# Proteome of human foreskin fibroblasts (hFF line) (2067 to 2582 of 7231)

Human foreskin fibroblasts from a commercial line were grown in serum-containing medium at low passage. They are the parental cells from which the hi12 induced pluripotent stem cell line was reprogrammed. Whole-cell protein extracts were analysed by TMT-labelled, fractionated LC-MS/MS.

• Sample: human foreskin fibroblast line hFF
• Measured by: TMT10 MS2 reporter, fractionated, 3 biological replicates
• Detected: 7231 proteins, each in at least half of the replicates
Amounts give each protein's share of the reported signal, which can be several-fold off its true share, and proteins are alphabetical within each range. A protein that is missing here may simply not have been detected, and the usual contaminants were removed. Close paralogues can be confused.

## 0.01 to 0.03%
Gene,Description
AACS,Acetoacetyl-CoA synthetase
AAMDC,Mth938 domain-containing protein
ABR,Active breakpoint cluster region-related protein
ACAA2,"3-ketoacyl-CoA thiolase, mitochondrial"
ACAD9,"Complex I assembly factor ACAD9, mitochondrial"
ACSL4,Long-chain-fatty-acid--CoA ligase 4
ACTR10,Actin-related protein 10
ADA,Adenosine deaminase
ADD3,Gamma-adducin
ADNP,Activity-dependent neuroprotector homeobox protein
AFG2A,ATPase family gene 2 protein homolog A
AGK,"Acylglycerol kinase, mitochondrial"
AIP,AH receptor-interacting protein
ANKMY2,Ankyrin repeat and MYND domain-containing protein 2
AQR,RNA helicase aquarius
ARF4,ADP-ribosylation factor 4
ARF6,ADP-ribosylation factor 6
ARGLU1,Arginine and glutamate-rich protein 1
ARHGAP12,Rho GTPase-activating protein 12
ARHGAP21,Rho GTPase-activating protein 21
ARHGEF10,Rho guanine nucleotide exchange factor 10
ARHGEF11,Rho guanine nucleotide exchange factor 11
ARHGEF17,Rho guanine nucleotide exchange factor 17
ARIH1,E3 ubiquitin-protein ligase ARIH1
ARMC6,Armadillo repeat-containing protein 6
ATAD3A,ATPase family AAA domain-containing protein 3A
ATP5PO,"ATP synthase peripheral stalk subunit OSCP, mitochondrial"
AVEN,Cell death regulator Aven
BIRC6,Dual E2 ubiquitin-conjugating enzyme/E3 ubiquitin-protein ligase BIRC6
BLMH,Bleomycin hydrolase
BRD4,Bromodomain-containing protein 4
C18orf32,UPF0729 protein C18orf32
C1QBP,"Complement component 1 Q subcomponent-binding protein, mitochondrial"
C2CD5,C2 domain-containing protein 5
CAMSAP2,Calmodulin-regulated spectrin-associated protein 2
CAPZA2,F-actin-capping protein subunit alpha-2
CBX3,Chromobox protein homolog 3
CCDC91,Coiled-coil domain-containing protein 91
CCND1,G1/S-specific cyclin-D1
CCS,Copper chaperone for superoxide dismutase
CD46,Membrane cofactor protein
CDC27,Cell division cycle protein 27 homolog
CDC42EP1,Cdc42 effector protein 1
CDK5RAP3,CDK5 regulatory subunit-associated protein 3
CELF1,CUGBP Elav-like family member 1
CEMIP2,Cell surface hyaluronidase CEMIP2
CEP250,Centrosome-associated protein CEP250
CERCAM,Inactive glycosyltransferase 25 family member 3
CERT1,Ceramide transfer protein
CHD2,Chromodomain-helicase-DNA-binding protein 2
CHD8,Chromodomain-helicase-DNA-binding protein 8
CHP1,Calcineurin B homologous protein 1
CHTOP,Chromatin target of PRMT1 protein
CLCC1,Chloride channel CLIC-like protein 1
COL16A1,Collagen alpha-1(XVI) chain
COMMD4,COMM domain-containing protein 4
COPS5,COP9 signalosome complex subunit 5
COX16/SYNJ2BP,"Cytochrome c oxidase assembly protein COX16 homolog, mitochondrial"
COX6B1,Cytochrome c oxidase subunit 6B1
CSK,Tyrosine-protein kinase CSK
CSRP2,Cysteine and glycine-rich protein 2
CSTF2T,Cleavage stimulation factor subunit 2 tau variant
CTNNBL1,Beta-catenin-like protein 1
CWC15,Spliceosome-associated protein CWC15 homolog
DAPK3,Death-associated protein kinase 3
DBI,Acyl-CoA-binding protein
DCPS,m7GpppX diphosphatase
DDRGK1,DDRGK domain-containing protein 1
DDX50,ATP-dependent RNA helicase DDX50
DGKA,Diacylglycerol kinase alpha
DHFR,Dihydrofolate reductase
DHX38,Pre-mRNA-splicing factor ATP-dependent RNA helicase PRP16
DKC1,H/ACA ribonucleoprotein complex subunit DKC1
DNAJC11,DnaJ homolog subfamily C member 11
DOCK1,Dedicator of cytokinesis protein 1
DOCK11,Dedicator of cytokinesis protein 11
DPM1,Dolichol-phosphate mannosyltransferase subunit 1
DPYSL5,Dihydropyrimidinase-related protein 5
DRG2,Developmentally-regulated GTP-binding protein 2
DYNC2H1,Cytoplasmic dynein 2 heavy chain 1
EIF3F,Eukaryotic translation initiation factor 3 subunit F
EIF3M,Eukaryotic translation initiation factor 3 subunit M
EIF4E,Eukaryotic translation initiation factor 4E
ELP1,Elongator complex protein 1
ENG,Endoglin
ENO2,Gamma-enolase
EPG5,Ectopic P granules protein 5 homolog
EPHX1,Epoxide hydrolase 1
ERGIC1,Endoplasmic reticulum-Golgi intermediate compartment protein 1
ERH,Enhancer of rudimentary homolog
ESF1,ESF1 homolog
ETFDH,"Electron transfer flavoprotein-ubiquinone oxidoreductase, mitochondrial"
EXOC5,Exocyst complex component 5
FADS1,Acyl-CoA (8-3)-desaturase
FAHD1,"Oxaloacetate tautomerase FAHD1, mitochondrial"
FAT4,Protocadherin Fat 4
FEN1,Flap endonuclease 1
FIS1,Mitochondrial fission 1 protein
FMNL2,Formin-like protein 2
FNBP1,Formin-binding protein 1
FOCAD,Focadhesin
FTL,Ferritin light chain
FUS,RNA-binding protein FUS
FUT8,"Alpha-(1,6)-fucosyltransferase"
GAPVD1,GTPase-activating protein and VPS9 domain-containing protein 1
GCLC,Glutamate--cysteine ligase catalytic subunit
GGCT,Gamma-glutamylcyclotransferase
GLB1,Beta-galactosidase
GMPR2,GMP reductase 2
GNB4,Guanine nucleotide-binding protein subunit beta-4
GNE,Bifunctional UDP-N-acetylglucosamine 2-epimerase/N-acetylmannosamine kinase
GNL2,Nucleolar GTP-binding protein 2
GNL3,Guanine nucleotide-binding protein-like 3
GNPDA1,Glucosamine-6-phosphate deaminase 1
GSK3B,Glycogen synthase kinase-3 beta
H1-3,Histone H1.3
HACD3,Very-long-chain (3R)-3-hydroxyacyl-CoA dehydratase 3
HADH,"Hydroxyacyl-coenzyme A dehydrogenase, mitochondrial"
HAUS6,HAUS augmin-like complex subunit 6
HDAC2,Histone deacetylase 2
HEBP2,Heme-binding protein 2
HERC2,E3 ubiquitin-protein ligase HERC2
HIP1R,Huntingtin-interacting protein 1-related protein
HLTF,Helicase-like transcription factor
HNRNPH2,Heterogeneous nuclear ribonucleoprotein H2
HOMER3,Homer protein homolog 3
HSD17B12,Very-long-chain 3-oxoacyl-CoA reductase
HSPBP1,Hsp70-binding protein 1
IAH1,Isoamyl acetate-hydrolyzing esterase 1 homolog
ICAM1,Intercellular adhesion molecule 1
IFT81,Intraflagellar transport protein 81 homolog
IL6ST,Interleukin-6 receptor subunit beta
ILF2,Interleukin enhancer-binding factor 2
ILVBL,2-hydroxyacyl-CoA lyase 2
IMPA1,Inositol monophosphatase 1
IMPDH1,Inosine-5'-monophosphate dehydrogenase 1
IRGQ,Immunity-related GTPase family Q protein
ITGA1,Integrin alpha-1
ITGA2,Integrin alpha-2
KDM1A,Lysine-specific histone demethylase 1A
KHDRBS1,"KH domain-containing, RNA-binding, signal transduction-associated protein 1"
KIDINS220,Kinase D-interacting substrate of 220 kDa
KIF14,Kinesin-like protein KIF14
KIF1B,Kinesin-like protein KIF1B
KIF2C,Kinesin-like protein KIF2C
KIF3A,Kinesin-like protein KIF3A
KIF7,Kinesin-like protein KIF7
KPNA1,Importin subunit alpha-5
KPNA2,Importin subunit alpha-1
LARP4B,La-related protein 4B
LAS1L,Ribosomal biogenesis protein LAS1L
LGMN,Legumain
LIG1,DNA ligase 1
LIG3,DNA ligase 3
LNPEP,Leucyl-cystinyl aminopeptidase
LRBA,Lipopolysaccharide-responsive and beige-like anchor protein
LRCH3,DISP complex protein LRCH3
LSM14A,Protein LSM14 homolog A
LYAR,Cell growth-regulating nucleolar protein
MAGED1,Melanoma-associated antigen D1
MAGT1,Dolichyl-diphosphooligosaccharide--protein glycosyltransferase subunit MAGT1
MALT1,Mucosa-associated lymphoid tissue lymphoma translocation protein 1
MAP1S,Microtubule-associated protein 1S
MAP2K1,Dual specificity mitogen-activated protein kinase kinase 1
MAP3K4,Mitogen-activated protein kinase kinase kinase 4
MAPK14,Mitogen-activated protein kinase 14
MAPRE2,Microtubule-associated protein RP/EB family member 2
MAPRE3,Microtubule-associated protein RP/EB family member 3
MARK3,MAP/microtubule affinity-regulating kinase 3
MAVS,Mitochondrial antiviral-signaling protein
MBOAT7,Membrane-bound acylglycerophosphatidylinositol O-acyltransferase MBOAT7
MDC1,Mediator of DNA damage checkpoint protein 1
ME3,"NADP-dependent malic enzyme, mitochondrial"
MED1,Mediator of RNA polymerase II transcription subunit 1
METTL14,N(6)-adenosine-methyltransferase non-catalytic subunit METTL14
MFGE8,Lactadherin
MFN2,Mitofusin-2
MGLL,Monoglyceride lipase
MICU1,"Calcium uptake protein 1, mitochondrial"
MIPEP,Mitochondrial intermediate peptidase
MLH1,DNA mismatch repair protein Mlh1
MOB4,MOB-like protein phocein
MPDZ,Multiple PDZ domain protein
MPHOSPH10,U3 small nucleolar ribonucleoprotein protein MPP10
MRI1,Methylthioribose-1-phosphate isomerase
MRPL24,Large ribosomal subunit protein uL24m
MRPS27,Small ribosomal subunit protein mS27
MRPS35,Small ribosomal subunit protein mS35
MSH3,DNA mismatch repair protein Msh3
MSRA,Mitochondrial peptide methionine sulfoxide reductase
MT1E,Metallothionein-1E
MTA1,Metastasis-associated protein MTA1
MTHFD2,"Bifunctional methylenetetrahydrofolate dehydrogenase/cyclohydrolase, mitochondrial"
MTMR1,Phosphatidylinositol-3-phosphate phosphatase MTMR1
MTMR6,"Phosphatidylinositol-3,5-bisphosphate 3-phosphatase MTMR6"
MYG1,MYG1 exonuclease
NAA50,N-alpha-acetyltransferase 50
NCAPG,Condensin complex subunit 3
NCBP1,Nuclear cap-binding protein subunit 1
NCDN,Neurochondrin
NCLN,BOS complex subunit NCLN
NCOR2,Nuclear receptor corepressor 2
NDUFA10,"NADH dehydrogenase [ubiquinone] 1 alpha subcomplex subunit 10, mitochondrial"
NFIC,Nuclear factor 1 C-type
NFKB2,Nuclear factor NF-kappa-B p100 subunit
NFXL1,NF-X1-type zinc finger protein NFXL1
NOL11,Nucleolar protein 11
NOM1,Nucleolar MIF4G domain-containing protein 1
NOSIP,Nitric oxide synthase-interacting protein
NSD1,"Histone-lysine N-methyltransferase, H3 lysine-36 specific"
NUDCD1,NudC domain-containing protein 1
NUDT21,Cleavage and polyadenylation specificity factor subunit 5
NUDT5,ADP-sugar pyrophosphatase
NUF2,Kinetochore protein Nuf2
NUMB,Protein numb homolog
NUP54,Nucleoporin p54
OSBPL9,Oxysterol-binding protein-related protein 9
P3H4,Endoplasmic reticulum protein SC65
PABPN1,Polyadenylate-binding protein 2
PALM,Paralemmin-1
PC,"Pyruvate carboxylase, mitochondrial"
PDCD4,Programmed cell death protein 4
PEAK1,Inactive tyrosine-protein kinase PEAK1
PFN2,Profilin
PGP,Glycerol-3-phosphate phosphatase
PGRMC1,Membrane-associated progesterone receptor component 1
PHPT1,14 kDa phosphohistidine phosphatase
PHYH,"Phytanoyl-CoA dioxygenase, peroxisomal"
PIK3C3,Phosphatidylinositol 3-kinase catalytic subunit type 3
PIK3R4,Phosphoinositide 3-kinase regulatory subunit 4
PIP4K2A,Phosphatidylinositol 5-phosphate 4-kinase type-2 alpha
PIP4K2C,Phosphatidylinositol 5-phosphate 4-kinase type-2 gamma
PKD2,Polycystin-2
PLPBP,Pyridoxal phosphate homeostasis protein
PLPP3,Phospholipid phosphatase 3
PLRG1,Pleiotropic regulator 1
POLA1,DNA polymerase alpha catalytic subunit
POLD1,DNA polymerase delta catalytic subunit
POLR1A,DNA-directed RNA polymerase I subunit RPA1
PPIG,Peptidyl-prolyl cis-trans isomerase G
PPP1CB,Serine/threonine-protein phosphatase PP1-beta catalytic subunit
PPP1R10,Serine/threonine-protein phosphatase 1 regulatory subunit 10
PPP1R12C,Protein phosphatase 1 regulatory subunit 12C
PPP1R13L,RelA-associated inhibitor
PPWD1,Peptidylprolyl isomerase domain and WD repeat-containing protein 1
PRCP,Lysosomal Pro-X carboxypeptidase
PRPF19,Pre-mRNA-processing factor 19
PRPF31,U4/U6 small nuclear ribonucleoprotein Prp31
PSG5,Pregnancy-specific beta-1-glycoprotein 5
PSMA5,Proteasome subunit alpha type-5
PSMB3,Proteasome subunit beta type-3
PSMD4,26S proteasome non-ATPase regulatory subunit 4
PSME3IP1,PSME3-interacting protein
PTGES2,Prostaglandin E synthase 2
PTPN1,Tyrosine-protein phosphatase non-receptor type 1
PUS1,Pseudouridylate synthase 1 homolog
PWP2,Periodic tryptophan protein 2 homolog
RAB11FIP5,Rab11 family-interacting protein 5
RAE1,mRNA export factor RAE1
RALBP1,RalA-binding protein 1
RALGAPA1,Ral GTPase-activating protein subunit alpha-1
RASA1,Ras GTPase-activating protein 1
RB1CC1,RB1-inducible coiled-coil protein 1
RBBP4,Histone-binding protein RBBP4
RBCK1,RanBP-type and C3HC4-type zinc finger-containing protein 1
RBM17,Splicing factor 45
RBM27,RNA-binding protein 27
RBM3,RNA-binding protein 3
RBMS1,"RNA-binding motif, single-stranded-interacting protein 1"
RBPMS,RNA-binding protein with multiple splicing
RFC5,Replication factor C subunit 5
RIPK1,Receptor-interacting serine/threonine-protein kinase 1
RNF31,E3 ubiquitin-protein ligase RNF31
ROBO1,Roundabout homolog 1
RP2,Protein XRP2
RPF2,Ribosome production factor 2 homolog
RPL14,Large ribosomal subunit protein eL14
RPL19,Large ribosomal subunit protein eL19
RPL21,Large ribosomal subunit protein eL21
RPL32,Large ribosomal subunit protein eL32
RPL35,Large ribosomal subunit protein uL29
RPL36,Large ribosomal subunit protein eL36
RPL8,Large ribosomal subunit protein uL2
RPL9,Large ribosomal subunit protein uL6
RPS24,Small ribosomal subunit protein eS24
RPS6KA4,Ribosomal protein S6 kinase alpha-4
RRAGC,Ras-related GTP-binding protein C
RRM2,Ribonucleoside-diphosphate reductase subunit M2
RRP15,RRP15-like protein
RTCA,RNA 3'-terminal phosphate cyclase
SAAL1,Protein SAAL1
SBF1,Myotubularin-related protein 5
SCAF1,"Splicing factor, arginine/serine-rich 19"
SCAF11,Protein SCAF11
SCAF4,SR-related and CTD-associated factor 4
SDC4,Syndecan-4
SDCBP,Syntenin-1
SEC11A,Signal peptidase complex catalytic subunit SEC11A
SEH1L,Nucleoporin SEH1
SELENBP1,Methanethiol oxidase
SELENOF,Selenoprotein F
SERINC1,Serine incorporator 1
SERPINE1,Plasminogen activator inhibitor 1
SKIC2,Superkiller complex protein 2
SLC25A11,Mitochondrial 2-oxoglutarate/malate carrier protein
SLC25A5,ADP/ATP translocase 2
SLC38A10,Solute carrier family 38 member 10
SLC39A7,Zinc transporter SLC39A7
SLC44A2,Choline transporter-like protein 2
SLC7A1,High affinity cationic amino acid transporter 1
SMAP1,Stromal membrane-associated protein 1
SMARCAD1,SWI/SNF-related matrix-associated actin-dependent regulator of chromatin subfamily A containing DEAD/H box 1
SMARCE1,SWI/SNF-related matrix-associated actin-dependent regulator of chromatin subfamily E member 1
SMC6,Structural maintenance of chromosomes protein 6
SMG6,Telomerase-binding protein EST1A
SMU1,WD40 repeat-containing protein SMU1
SNRPB2,U2 small nuclear ribonucleoprotein B''
SNX12,Sorting nexin-12
SNX4,Sorting nexin-4
SPECC1,Cytospin-B
SRBD1,S1 RNA-binding domain-containing protein 1
SRP14,Signal recognition particle 14 kDa protein
SRSF4,Serine/arginine-rich splicing factor 4
SSR4,Translocon-associated protein subunit delta
STK3,Serine/threonine-protein kinase 3
STK38,Serine/threonine-protein kinase 38
STX8,Syntaxin-8
SUCLG1,"Succinate--CoA ligase [ADP/GDP-forming] subunit alpha, mitochondrial"
SUGP2,SURP and G-patch domain-containing protein 2
SUMF2,Inactive C-alpha-formylglycine-generating enzyme 2
TARDBP,TAR DNA-binding protein 43
TBC1D10B,TBC1 domain family member 10B
TBC1D13,TBC1 domain family member 13
TBL3,Transducin beta-like protein 3
TCF20,Transcription factor 20
THOC5,THO complex subunit 5
THYN1,Thymocyte nuclear protein 1
TIPRL,TIP41-like protein
TM9SF4,Transmembrane 9 superfamily member 4
TMCO3,Transmembrane and coiled-coil domain-containing protein 3
TMED9,Transmembrane emp24 domain-containing protein 9
TMEM87A,Transmembrane protein 87A
TMSB4X,Thymosin beta-4
TMX2,Thioredoxin-related transmembrane protein 2
TP53BP2,Apoptosis-stimulating of p53 protein 2
TPX2,Targeting protein for Xklp2
TRAPPC3,Trafficking protein particle complex subunit 3
TRIP10,Thyroid hormone receptor interactor 10
TRRAP,Transformation/transcription domain-associated protein
TTC38,Tetratricopeptide repeat protein 38
TTC39C,Tetratricopeptide repeat protein 39C
TTLL12,Tubulin--tyrosine ligase-like protein 12
TUBGCP2,Gamma-tubulin complex component 2
TUT4,Terminal uridylyltransferase 4
TXNRD2,"Thioredoxin reductase 2, mitochondrial"
U2AF1,Splicing factor U2AF 35 kDa subunit
U2AF2,Splicing factor U2AF 65 kDa subunit
UBAP2,Ubiquitin-associated protein 2
UBE2N/UBE2NL,Ubiquitin-conjugating enzyme E2 N
UBE2Z,Ubiquitin-conjugating enzyme E2 Z
UQCRC1,"Cytochrome b-c1 complex subunit 1, mitochondrial"
USP16,Ubiquitin carboxyl-terminal hydrolase 16
USP39,Ubiquitin carboxyl-terminal hydrolase 39
UTP15,U3 small nucleolar RNA-associated protein 15 homolog
UTP18,U3 small nucleolar RNA-associated protein 18 homolog
VDAC3,Non-selective voltage-gated ion channel VDAC3
VPS45,Vacuolar protein sorting-associated protein 45
VRK1,Serine/threonine-protein kinase VRK1
VTI1A,Vesicle transport through interaction with t-SNAREs homolog 1A
WAPL,Wings apart-like protein homolog
WDR12,Ribosome biogenesis protein WDR12
WDR70,WD repeat-containing protein 70
XYLT1,Xylosyltransferase 1
YAP1,Transcriptional coactivator YAP1
YBX3,Y-box-binding protein 3
YTHDC1,YTH domain-containing protein 1
YTHDC2,3'-5' RNA helicase YTHDC2
ZC2HC1A,Zinc finger C2HC domain-containing protein 1A
ZC3H11A,Zinc finger CCCH domain-containing protein 11A
ZC3H14,Zinc finger CCCH domain-containing protein 14
ZFYVE16,Zinc finger FYVE domain-containing protein 16
ZMYM3,Zinc finger MYM-type protein 3
ZMYM4,Zinc finger MYM-type protein 4
ZMYND8,MYND-type zinc finger-containing chromatin reader ZMYND8
ZNF326,DBIRD complex subunit ZNF326
ZNF598,E3 ubiquitin-protein ligase ZNF598
ZNF622,Cytoplasmic 60S subunit biogenesis factor ZNF622

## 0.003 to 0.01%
Gene,Name
ABHD12,Lysophosphatidylserine lipase ABHD12
ACP1,Low molecular weight phosphotyrosine protein phosphatase
ACY1,Aminoacylase-1
ADI1,Acireductone dioxygenase
ALDH3A2,Aldehyde dehydrogenase family 3 member A2
ANAPC7,Anaphase-promoting complex subunit 7
AP1B1,AP-1 complex subunit beta-1
ARHGEF18,Rho guanine nucleotide exchange factor 18
ARID2,AT-rich interactive domain-containing protein 2
ARIH2,E3 ubiquitin-protein ligase ARIH2
ARMCX3,Armadillo repeat-containing X-linked protein 3
ATG16L1,Autophagy-related protein 16-1
ATOX1,Copper transport protein ATOX1
ATP2C1,Calcium-transporting ATPase type 2C member 1
ATP5F1E/ATP5F1EP2,"ATP synthase F(1) complex subunit epsilon, mitochondrial"
CACNA2D1,Voltage-dependent calcium channel subunit alpha-2/delta-1
CAMSAP1,Calmodulin-regulated spectrin-associated protein 1
CASP7,Caspase-7
CCDC90B,"Coiled-coil domain-containing protein 90B, mitochondrial"
CD2BP2,CD2 antigen cytoplasmic tail-binding protein 2
CEP290,Centrosomal protein of 290 kDa
COX5B,"Cytochrome c oxidase subunit 5B, mitochondrial"
CPSF7,Cleavage and polyadenylation specificity factor subunit 7
CSNK2A1/CSNK2A3,Casein kinase II subunit alpha
DHRS7,Dehydrogenase/reductase SDR family member 7
DNAJC1,DnaJ homolog subfamily C member 1
DNAJC2,DnaJ homolog subfamily C member 2
DNAJC5,DnaJ homolog subfamily C member 5
DTD1,D-aminoacyl-tRNA deacylase 1
EIF1,Eukaryotic translation initiation factor 1
EIF2AK4,eIF-2-alpha kinase GCN2
EIF2B1,Translation initiation factor eIF2B subunit alpha
ELAC2,Zinc phosphodiesterase ELAC protein 2
ELP2,Elongator complex protein 2
EPM2AIP1,EPM2A-interacting protein 1
EXOSC8,Exosome complex component RRP43
FAM3C,Protein FAM3C
FAM91A1,Protein FAM91A1
FKBP1A,Peptidyl-prolyl cis-trans isomerase FKBP1A
GMFB,Glia maturation factor beta
GNB1,Guanine nucleotide-binding protein G(I)/G(S)/G(T) subunit beta-1
GRSF1,G-rich sequence factor 1
GTF3C3,General transcription factor 3C polypeptide 3
HDGFL2,Hepatoma-derived growth factor-related protein 2
HTRA1,Serine protease HTRA1
IDI1,Isopentenyl-diphosphate Delta-isomerase 1
IFT74,Intraflagellar transport protein 74 homolog
INTS13,Integrator complex subunit 13
IWS1,Protein IWS1 homolog
JPT2,Jupiter microtubule associated homolog 2
KIRREL1,Kin of IRRE-like protein 1
KMT2A,Histone-lysine N-methyltransferase 2A
LANCL1,Glutathione S-transferase LANCL1
LARS2,"Leucine--tRNA ligase, mitochondrial"
LCLAT1,Lysocardiolipin acyltransferase 1
LSG1,Large subunit GTPase 1 homolog
MAN2B1,Lysosomal alpha-mannosidase
MAP4K5,Mitogen-activated protein kinase kinase kinase kinase 5
MIB1,E3 ubiquitin-protein ligase MIB1
MICAL3,[F-actin]-monooxygenase MICAL3
MPZL1,Myelin protein zero-like protein 1
MROH1,Maestro heat-like repeat-containing protein family member 1
MRPL3,Large ribosomal subunit protein uL3m
MRPL37,Large ribosomal subunit protein mL37
MRPL39,Large ribosomal subunit protein mL39
MRPS7,Small ribosomal subunit protein uS7m
MYD88,Myeloid differentiation primary response protein MyD88
NAA25,"N-alpha-acetyltransferase 25, NatB auxiliary subunit"
NAP1L1,Nucleosome assembly protein 1-like 1
NIF3L1,NIF3-like protein 1
NKRF,NF-kappa-B-repressing factor
NMT2,Glycylpeptide N-tetradecanoyltransferase 2
NT5C3A,Cytosolic 5'-nucleotidase 3A
PCF11,Pre-mRNA cleavage complex 2 protein Pcf11
PDE12,"2',5'-phosphodiesterase 12"
PDXK,Pyridoxal kinase
PHIP,PH-interacting protein
PODXL,Podocalyxin
PPIP5K2,Inositol hexakisphosphate and diphosphoinositol-pentakisphosphate kinase 2
PPP2R5D,Serine/threonine-protein phosphatase 2A 56 kDa regulatory subunit delta isoform
PSME3,Proteasome activator complex subunit 3
PTCD3,Small ribosomal subunit protein mS39
QKI,KH domain-containing RNA-binding protein QKI
RAB29,Ras-related protein Rab-7L1
RBM34,RNA-binding protein 34
RFC2,Replication factor C subunit 2
RPL27,Large ribosomal subunit protein eL27
RPS15,Small ribosomal subunit protein uS19
RPS4Y1,"Small ribosomal subunit protein eS4, Y isoform 1"
RRP1,Ribosomal RNA processing protein 1 homolog A
RRP9,U3 small nucleolar RNA-interacting protein 2
SDAD1,Protein SDA1 homolog
SEC23B,Protein transport protein Sec23B
SETX,Probable helicase senataxin
SF3B6,Splicing factor 3B subunit 6
SLC25A13,"Electrogenic aspartate/glutamate antiporter SLC25A13, mitochondrial"
SLC4A7,Sodium bicarbonate cotransporter 3
SMAD5/SMAD1,Mothers against decapentaplegic homolog 5
SRFBP1,Serum response factor-binding protein 1
SRP9,Signal recognition particle 9 kDa protein
STAU2,Double-stranded RNA-binding protein Staufen homolog 2
STRN4,Striatin-4
STX2,Syntaxin-2
SUGP1,SURP and G-patch domain-containing protein 1
SUN2,SUN domain-containing protein 2
SYNJ2,Synaptojanin-2
TEX10,Testis-expressed protein 10
TGFBRAP1,Transforming growth factor-beta receptor-associated protein 1
TKFC,Triokinase/FMN cyclase
TM9SF2,Transmembrane 9 superfamily member 2
TMEM106B,Transmembrane protein 106B
TMX1,Thioredoxin-related transmembrane protein 1
TNFRSF11B,Tumor necrosis factor receptor superfamily member 11B
TRADD,Tumor necrosis factor receptor type 1-associated DEATH domain protein
TRMT1L,tRNA (guanine(27)-N(2))-dimethyltransferase
TWSG1,Twisted gastrulation protein homolog 1
UBAC1,Ubiquitin-associated domain-containing protein 1
UBE3C,Ubiquitin-protein ligase E3C
UFM1,Ubiquitin-fold modifier 1
UQCRB,Cytochrome b-c1 complex subunit 7
VPS33A,Vacuolar protein sorting-associated protein 33A
VPS53,Vacuolar protein sorting-associated protein 53 homolog
WBP11,WW domain-binding protein 11
WBP2,WW domain-binding protein 2
WDR26,WD repeat-containing protein 26
WTAP,Pre-mRNA-splicing regulator WTAP
XAB2,Pre-mRNA-splicing factor SYF1
XIAP,E3 ubiquitin-protein ligase XIAP
ZW10,Centromere/kinetochore protein zw10 homolog